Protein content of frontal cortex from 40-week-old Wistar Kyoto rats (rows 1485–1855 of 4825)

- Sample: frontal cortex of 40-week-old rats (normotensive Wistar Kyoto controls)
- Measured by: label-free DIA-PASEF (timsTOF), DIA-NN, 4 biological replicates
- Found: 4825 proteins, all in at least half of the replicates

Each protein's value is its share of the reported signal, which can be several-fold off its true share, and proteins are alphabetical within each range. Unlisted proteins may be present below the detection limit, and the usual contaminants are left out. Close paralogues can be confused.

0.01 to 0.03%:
Abca1 (ATP binding cassette subfamily A member 1); Abcb7 (Iron-sulfur clusters transporter ABCB7, mitochondrial); Acbd6 (Acyl-CoA-binding domain-containing protein 6); Acot13 (Acyl-CoA thioesterase 13); Acp6 (Acid phosphatase 6, lysophosphatidic); Acsbg1 (Long-chain-fatty-acid--CoA ligase ACSBG1); Acsf3 (Acyl-CoA synthetase family member 3); Actr3b (Isoform of A0A8I6GL35, Actin related protein 3B); Adcy9 (Adenylate cyclase 9); Adi1 (Acireductone dioxygenase).
Agpat1 (1-acyl-sn-glycerol-3-phosphate acyltransferase); Aip (AH receptor-interacting protein); Ak3 (GTP:AMP phosphotransferase AK3, mitochondrial); Akap10 (Isoform of A0A8I6ABZ8, A-kinase anchoring protein 10); Akr1b7 (Aldo-keto reductase family 1 member B7); Aldh1a1 (Aldehyde dehydrogenase 1A1); Ankfy1 (Isoform of D4A1J6, Ankyrin repeat and FYVE domain containing 1); Anxa4 (Annexin A4); Ap3b1 (AP-3 complex subunit beta); Ap3s2 (Adaptor related protein complex 3 subunit sigma 2).
Aplp2 (Amyloid beta precursor like protein 2); Apoa1 (Apolipoprotein A-I); Arf6 (ADP-ribosylation factor 6); Arhgap35 (Rho GTPase-activating protein 35); Arhgap44 (Rho GTPase-activating protein 44); Arhgef9 (Rho guanine nucleotide exchange factor 9); Arpc5 (Actin-related protein 2/3 complex subunit 5); Atat1 (Alpha-tubulin N-acetyltransferase 1); Atg3 (Ubiquitin-like-conjugating enzyme ATG3); Atxn2l (Isoform of A0A0G2JYE0, Ataxin 2-like).
Bcas1 (Breast carcinoma-amplified sequence 1 homolog); Bpnt1 (3'(2'),5'-bisphosphate nucleotidase 1); Brk1 (BRICK1 subunit of SCAR/WAVE actin nucleating complex); Brsk2 (Serine/threonine-protein kinase BRSK2); Bsdc1 (BSD domain containing 1); Bsg (Basigin); Btbd8 (BTB/POZ domain-containing protein 8); C19h1orf198 (Similar to RIKEN cDNA 2310022B05); Cacna1e (Voltage-dependent R-type calcium channel subunit alpha-1E); Ccdc124 (Coiled-coil domain containing 124).
Cd200 (OX-2 membrane glycoprotein); Cend1 (Cell cycle exit and neuronal differentiation protein 1); Chchd6 (MICOS complex subunit Mic25); Chl1 (Isoform of M0RC17, Cell adhesion molecule L1-like); Chmp5 (Charged multivesicular body protein 5); Chmp6 (Isoform of D3ZDR2, Charged multivesicular body protein 6); Chn1 (N-chimaerin); Cit (Citron rho-interacting kinase); Clasp1 (Isoform of F1LNQ9, Cytoplasmic linker associated protein 1); Cldn11 (Claudin-11).
Clu (Clusterin); Cmas (N-acylneuraminate cytidylyltransferase); Cmpk2 (Cytidine/uridine monophosphate kinase 2); Cpne1 (Copine-1); Cpsf6 (Isoform of D3ZPL1, Cleavage and polyadenylation specificity factor subunit 6); Cpt2 (Carnitine O-palmitoyltransferase 2, mitochondrial); Crat (Carnitine O-acetyltransferase); Crip1 (Cysteine-rich protein 1); Crtc1 (CREB-regulated transcription coactivator 1); Cryl1 (Lambda-crystallin homolog).
Csad (Cysteine sulfinic acid decarboxylase); Csnk1d (Casein kinase I isoform delta); Ctnna2 (Catenin alpha 2); Ctnnb1 (Catenin beta-1); Ctnnd1 (Catenin delta 1); Ctsl (Procathepsin L); Cul5 (Cullin-5); Cyb5b (Cytochrome b5 type B); Dctn4 (Dynactin subunit 4); Ddb1 (DNA damage-binding protein 1).
Ddost (Dolichyl-diphosphooligosaccharide--protein glycosyltransferase 48 kDa subunit); Decr1 (2,4-dienoyl-CoA reductase [(3E)-enoyl-CoA-producing], mitochondrial); Dlg3 (Disks large homolog 3); Dnaja3 (DnaJ heat shock protein family (Hsp40) member A3); Dtna (Isoform of A0A8I5ZQM2, Dystrobrevin); Dync1i2 (Cytoplasmic dynein 1 intermediate chain 2); Dync1li2 (Cytoplasmic dynein 1 light intermediate chain 2); Eif2s1 (Eukaryotic translation initiation factor 2 subunit 1); Eif2s3 (Eukaryotic translation initiation factor 2 subunit 3, X-linked); Eif3c (Eukaryotic translation initiation factor 3 subunit C).
Eif4g1 (Isoform of M0RD03, Eukaryotic translation initiation factor 4 gamma, 1); Eif4h (Eukaryotic translation initiation factor 4H); Elp1 (Elongator complex protein 1); Eml2 (Echinoderm microtubule-associated protein-like 2); Exoc7 (Exocyst complex component 7); Faim2 (Protein lifeguard 2); Fam136a (Protein FAM136A); Fam171a2 (Family with sequence similarity 171, member A2); Fcsk (Fucose kinase); Fermt2 (Isoform of A0A8I5ZZ14, FERM domain containing kindlin 2).
Fkbp8 (Peptidyl-prolyl cis-trans isomerase FKBP8); Fn3k (protein-ribulosamine 3-kinase); Fnta (Protein farnesyltransferase/geranylgeranyltransferase type-1 subunit alpha); Frrs1l (DOMON domain-containing protein FRRS1L); G3bp1 (G3BP stress granule assembly factor 1); Gabra1 (Gamma-aminobutyric acid receptor subunit alpha-1); Gatm (Glycine amidinotransferase, mitochondrial); Gcdh (Glutaryl-CoA dehydrogenase); Gde1 (Glycerophosphodiester phosphodiesterase 1); Gdpd1 (Lysophospholipase D GDPD1).
Gfm1 (Elongation factor G, mitochondrial); Gja1 (Gap junction alpha-1 protein); Gna11 (Guanine nucleotide-binding protein subunit alpha-11); Gpsm1 (G-protein-signaling modulator 1); Grk6 (G protein-coupled receptor kinase 6); Gsk3b (Glycogen synthase kinase-3 beta); Hba-a3 (Globin c1); Hbb (Isoform of P02091, Hemoglobin, beta adult major chain); Hddc2 (5'-deoxynucleotidase HDDC2); Hdgfl3 (Hepatoma-derived growth factor-related protein 3).
Herc4 (Probable E3 ubiquitin-protein ligase HERC4); Hmgcl (Hydroxymethylglutaryl-CoA lyase, mitochondrial); Hnrnpa0 (Heterogeneous nuclear ribonucleoprotein A0); Hnrnpab (Isoform of A6HE59, Heterogeneous nuclear ribonucleoprotein A/B); Hnrnpul2 (Heterogeneous nuclear ribonucleoprotein U-like 2); Hsd17b12 (Very-long-chain 3-oxoacyl-CoA reductase); Hsdl2 (Hydroxysteroid dehydrogenase-like protein 2); Iba57 (Iron-sulfur cluster assembly factor IBA57); Inf2 (Inverted formin 2); Inpp4a (Inositol polyphosphate-4-phosphatase type I A).
Itpr1 (Inositol 1,4,5-trisphosphate-gated calcium channel ITPR1); Kcnn2 (Small conductance calcium-activated potassium channel protein 2); Klc2 (Kinesin light chain); Lgi3 (Leucine-rich repeat LGI family, member 3); Lhpp (Phospholysine phosphohistidine inorganic pyrophosphate phosphatase); Lin7c (Protein lin-7 homolog C); Llgl1 (Lethal(2) giant larvae protein homolog 1); Lxn (Latexin); Macrod2 (Mono-ADP ribosylhydrolase 2); Magi1 (Membrane-associated guanylate kinase, WW and PDZ domain-containing protein 1).
Magoh (Protein mago nashi homolog); Map1s (Microtubule-associated protein 1S); Map4 (Microtubule-associated protein 4); Map7d2 (MAP7 domain-containing protein 2); Mapk9 (Mitogen-activated protein kinase 9); Mark2 (Serine/threonine-protein kinase MARK2); Mccc1 (Methylcrotonoyl-CoA carboxylase subunit alpha, mitochondrial); Mccc2 (Methylcrotonoyl-CoA carboxylase beta chain, mitochondrial); Mcts1 (Malignant T-cell-amplified sequence 1); Mcu (Isoform of A0A0G2K059, Calcium uniporter protein).
Mlst8 (Target of rapamycin complex subunit LST8); Mogs (Mannosyl-oligosaccharide glucosidase); Mpc2 (Mitochondrial pyruvate carrier 2); Mpi (Mannose-6-phosphate isomerase); Mrpl58 (Mitochondrial ribosomal protein L58); Mrps36 (Isoform of A0A8I5ZV77, Mitochondrial ribosomal protein S36); Msmo1 (Methylsterol monooxygenase 1); Msra (Mitochondrial peptide methionine sulfoxide reductase); Mt-atp8 (ATP synthase F(0) complex subunit 8); Mt3 (Metallothionein-3).
Mta1 (Metastasis-associated protein MTA1); Mtch2 (Mitochondrial carrier 2); Mtfr1l (Mitochondrial fission regulator 1-like); Myadm (Myeloid-associated differentiation marker); Nadk2 (NAD kinase 2, mitochondrial); Nampt (Nicotinamide phosphoribosyltransferase); Ncl (Nucleolin); Ncs1 (Neuronal calcium sensor 1); Ndufa11 (NADH dehydrogenase [ubiquinone] 1 alpha subcomplex subunit 11); Nenf (Neudesin).
Nploc4 (Nuclear protein localization protein 4 homolog); Nrxn1 (Neurexin-1); Nt5c2 (Cytosolic purine 5'-nucleotidase); Nt5dc3 (5'-nucleotidase domain containing 3); Nucb2 (Nucleobindin-2); Nudt9 (ADP-ribose pyrophosphatase, mitochondrial); Osbpl8 (Oxysterol-binding protein); P2rx7 (P2X purinoceptor 7); Paics (Bifunctional phosphoribosylaminoimidazole carboxylase/phosphoribosylaminoimidazole succinocarboxamide synthetase); Pak3 (Serine/threonine-protein kinase PAK 3).
Pam (Peptidylglycine alpha-amidating monooxygenase); Pam16 (Isoform of D3ZZV1, Presequence translocase associated motor 16); Pcbd2 (Isoform of Q5BJT4, 4a-hydroxytetrahydrobiopterin dehydratase); Pcnp (PEST proteolytic signal-containing nuclear protein); Pcsk2 (Neuroendocrine convertase 2); Pcyt1a (Choline-phosphate cytidylyltransferase A); Pdcd5 (Programmed cell death 5); Pde6d (Retinal rod rhodopsin-sensitive cGMP 3',5'-cyclic phosphodiesterase subunit delta); Pfdn1 (Isoform of D3ZX38, Prefoldin subunit 1); Pi4ka (Phosphatidylinositol 4-kinase alpha).
Plscr3 (Phospholipid scramblase 3); Pmm1 (Phosphomannomutase); Pon2 (Serum paraoxonase/arylesterase 2); Ppip5k1 (Inositol hexakisphosphate and diphosphoinositol-pentakisphosphate kinase 1); Ppm1h (Protein phosphatase 1H); Ppp1r11 (E3 ubiquitin-protein ligase PPP1R11); Ppp1r12a (Protein phosphatase 1 regulatory subunit 12A); Ppp1r3f (Protein phosphatase 1 regulatory subunit 3F); Ppp6c (Serine/threonine-protein phosphatase 6 catalytic subunit); Prkar1b (cAMP-dependent protein kinase type I-beta regulatory subunit).
Prpf19 (Pre-mRNA-processing factor 19); Prxl2b (Prostamide/prostaglandin F synthase); Psma2 (Proteasome subunit alpha type-2); Psmb2 (Proteasome subunit beta type-2); Psmd12 (Isoform of Q5XIC6, Proteasome 26S subunit, non-ATPase 12); Psmd9 (26S proteasome non-ATPase regulatory subunit 9); Ptgr2 (Prostaglandin reductase 2); Ptpra (Receptor-type tyrosine-protein phosphatase alpha); Ptprn2 (Receptor-type tyrosine-protein phosphatase N2); Rab31 (Ras-related protein Rab-31).
Rab5b (Isoform of A1L1J8, RAB5B, member RAS oncogene family); Rab6b (RAB6B, member RAS oncogene family); Ranbp3 (Isoform of A0A8I5ZVI9, RAN binding protein 3); Rap1gap2 (Isoform of A0A0G2K0S7, RAP1 GTPase activating protein 2); Raph1 (Ras association (RalGDS/AF-6) and pleckstrin homology domains 1); Rasgrf1 (Ras-specific guanine nucleotide-releasing factor 1); Rdh11 (Isoform of Q6TUD3, Retinol dehydrogenase 11); Reep2 (Receptor expression-enhancing protein); Rexo2 (Oligoribonuclease, mitochondrial); Ric8a (Chaperone Ric-8A).
Rictor (RPTOR independent companion of MTOR, complex 2); Rilpl1 (RILP-like protein 1); Rlbp1 (Retinaldehyde binding protein 1); Rpl11 (Large ribosomal subunit protein uL5); Rpl18 (Large ribosomal subunit protein eL18); Rpl18a (Large ribosomal subunit protein eL20); Rpl24 (Large ribosomal subunit protein eL24); Rpl35a (Large ribosomal subunit protein eL33); Rpl37a (Large ribosomal subunit protein eL43); Rpn1 (Dolichyl-diphosphooligosaccharide--protein glycosyltransferase subunit 1).
Rtn4r (Reticulon-4 receptor); Scg5 (Neuroendocrine protein 7B2); Scn1b (Sodium channel regulatory subunit beta-1); Sec11a (Signal peptidase complex catalytic subunit SEC11A); Sgtb (Small glutamine-rich tetratricopeptide repeat-containing protein beta); Sh3bgrl1 (SH3 domain binding glutamate-rich protein like); Shfl (Shiftless antiviral inhibitor of ribosomal frameshifting protein homolog); Shmt2 (Serine hydroxymethyltransferase); Slc25a18 (Mitochondrial glutamate carrier 2); Slc27a1 (Long-chain fatty acid transport protein 1).
Slc7a14 (Solute carrier family 7, member 14); Snrnp70 (U1 small nuclear ribonucleoprotein 70 kDa); Snx27 (Sorting nexin-27); Snx4 (Sorting nexin 4); Snx5 (Sorting nexin-5); Sort1 (Sortilin); Srp54 (Signal recognition particle subunit SRP54); Stmn2 (Stathmin-2); Sumo1 (Small ubiquitin-related modifier 1); Sumo3 (Small ubiquitin-related modifier 3).
Syt12 (Synaptotagmin-12); Tenm4 (Isoform of A0A8I6A180, Teneurin transmembrane protein 4); Them6 (Protein THEM6); Timm10 (Mitochondrial import inner membrane translocase subunit Tim10); Timm44 (Mitochondrial import inner membrane translocase subunit TIM44); Timm50 (Mitochondrial import inner membrane translocase subunit TIM50); Timm8a (Mitochondrial import inner membrane translocase subunit Tim8 A); Tmed7 (Transmembrane emp24 domain-containing protein 7); Tmem132a (Transmembrane protein 132A); Tmod2 (Tropomodulin-2).
Tnik (TRAF2 and NCK interacting kinase); Tp53rka (non-specific serine/threonine protein kinase); Tpd52l2 (Tumor protein D54); Trappc10 (Trafficking protein particle complex subunit 10); Tsc22d1 (TSC22 domain family protein 1); Tspan7 (Tetraspanin); Ttc9c (Tetratricopeptide repeat protein 9C); Tubb2b (Tubulin beta-2B chain); Twf1 (Twinfilin-1); Uba3 (NEDD8-activating enzyme E1 catalytic subunit).
Ube2k (Isoform of A0A8I6A356, Ubiquitin-conjugating enzyme E2K); Ufc1 (Ubiquitin-fold modifier-conjugating enzyme 1); Umps (Isoform of F7FPV0, Uridine 5'-monophosphate synthase); Unc13a (Protein unc-13 homolog A); Uso1 (General vesicular transport factor p115); Usp11 (Ubiquitin carboxyl-terminal hydrolase 11); Usp14 (Isoform of A0A8I5ZY29, Ubiquitin carboxyl-terminal hydrolase); Usp47 (Isoform of F1MAA1, Ubiquitin carboxyl-terminal hydrolase 47); Usp7 (Ubiquitin carboxyl-terminal hydrolase 7); Vps26a (Vacuolar protein sorting-associated protein 26A).
Vps4b (vesicle-fusing ATPase); Vta1 (Vesicle trafficking 1); Wdr13 (Uncharacterized protein); Wdr47 (WD repeat domain 47); Wdr77 (Methylosome protein WDR77); Zc2hc1a (Zinc finger, C2HC-type containing 1A).

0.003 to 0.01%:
Acads (Short-chain specific acyl-CoA dehydrogenase, mitochondrial); Agap2 (Arf-GAP with GTPase, ANK repeat and PH domain-containing protein 2); Arhgap5 (Rho GTPase activating protein 5); Arsb (Arylsulfatase B); Asah1 (Acid ceramidase); Asns (Asparagine synthetase [glutamine-hydrolyzing]); Atad1 (Outer mitochondrial transmembrane helix translocase); Atad3a (ATPase family AAA domain-containing protein 3A); Atg2b (Isoform of F1MAF8, Autophagy related 2B); Calcoco1 (Calcium-binding and coiled-coil domain-containing protein 1); Cdipt (CDP-diacylglycerol--inositol 3-phosphatidyltransferase); Celf1 (CUGBP Elav-like family member 1); Cep170b (Centrosomal protein 170B); Clstn1 (Calsyntenin-1); Copa (Coatomer subunit alpha); Cops6 (COP9 signalosome complex subunit 6); Coro2b (Coronin); Cul1 (Isoform of A0A8I5Y0H0, Cullin 1); Ddhd2 (DDHD domain containing 2); Dhx30 (ATP-dependent RNA helicase DHX30); Drg2 (Developmentally regulated GTP binding protein 2); Eif3b (Eukaryotic translation initiation factor 3 subunit B); Eif5 (Eukaryotic translation initiation factor 5); Eif6 (Eukaryotic translation initiation factor 6).
Epha4 (receptor protein-tyrosine kinase); Epn2 (Epsin-2); Exoc3 (Exocyst complex component 3); Fkbp1b (Peptidyl-prolyl cis-trans isomerase FKBP1B); Flnb (Filamin B); Fmr1 (Fragile X messenger ribonucleoprotein 1); Fn3krp (protein-ribulosamine 3-kinase); Gart (Trifunctional purine biosynthetic protein adenosine-3); Glrx2 (Glutaredoxin-2, mitochondrial); Gmps (GMP synthase [glutamine-hydrolyzing]); Gpc1 (Glypican-1); Guk1 (guanylate kinase); Hdlbp (Vigilin); Hnrnph1 (Heterogeneous nuclear ribonucleoprotein H); Isoc1 (Isochorismatase domain-containing protein 1); Itpa (Inosine triphosphate pyrophosphatase); Map6d1 (MAP6 domain containing 1); Mapk8ip3 (C-Jun-amino-terminal kinase-interacting protein 3); Micu3 (Calcium uptake protein 3, mitochondrial); Mmgt1 (ER membrane protein complex subunit 5); Mpc1 (Mitochondrial pyruvate carrier 1); Mras (Ras-related protein M-Ras); Mt-nd5 (NADH-ubiquinone oxidoreductase chain 5); Nedd4l (Isoform of A0A8I6AEH7, HECT-type E3 ubiquitin transferase).
Nefh (Neurofilament heavy polypeptide); Nf1 (Neurofibromin); Niban2 (Protein Niban 2); Nptxr (Neuronal pentraxin receptor); Pdk3 (Protein-serine/threonine kinase); Pfdn5 (Prefoldin subunit 5); Pgs1 (Isoform of D4A5W8, CDP-diacylglycerol--glycerol-3-phosphate 3-phosphatidyltransferase); Plcl2 (Phosphoinositide phospholipase C); Ppih (Peptidyl-prolyl cis-trans isomerase); Psmb5 (Proteasome subunit beta type-5); Psme2 (Proteasome activator complex subunit 2); Ptpn9 (Tyrosine-protein phosphatase non-receptor type 9); Rabep1 (Rab GTPase-binding effector protein 1); Rabggta (Geranylgeranyl transferase type-2 subunit alpha); Rcn1 (Reticulocalbin 1); Rdh14 (Retinol dehydrogenase 14); Rpl38 (Large ribosomal subunit protein eL38); Rplp1 (Large ribosomal subunit protein P1); Rps27 (Small ribosomal subunit protein eS27); Scfd2 (Isoform of Q5U2R9, Sec1 family domain containing 2); Sec23ip (SEC23 interacting protein); Sec24b (Isoform of D3ZW15, SEC24 homolog B, COPII coat complex component); Set (Protein SET); Sh3gl3 (Endophilin-A3).
Snrpf (Sm protein F); Sntb1 (Isoform of D3ZWC6, Syntrophin, beta 1); Snx1 (Sorting nexin-1); Spcs2 (Signal peptidase complex subunit 2); Sptb (Spectrin beta chain); Ssr1 (Translocon-associated protein subunit alpha); Ssr4 (Translocon-associated protein subunit delta); Strn3 (Striatin-3); Surf1 (Isoform of Q9QXU2, Surfeit locus protein 4); Syt2 (Synaptotagmin-2); Tfg (Trafficking from ER to golgi regulator); Tmem33 (Transmembrane protein 33); Tmx4 (Isoform of G3V912, Thioredoxin-related transmembrane protein 4); Tom1 (Isoform of F7EYC4, Target of myb1 membrane trafficking protein); Tpm4 (Tropomyosin alpha-4 chain); Trappc12 (Isoform of D3ZE49, Trafficking protein particle complex subunit 12); Tsnax (Translin-associated protein X); Tymp (Isoform of Q5FVR2, Thymidine phosphorylase); Uggt1 (UDP-glucose:glycoprotein glucosyltransferase 1); Vps28 (Vacuolar protein sorting-associated protein 28 homolog); Vps51 (Vacuolar protein sorting-associated protein 51 homolog); Wnk2 (Isoform of A0A8I6AC38, non-specific serine/threonine protein kinase); Znrd2 (Isoform of D3ZG88, Zinc ribbon domain containing 2).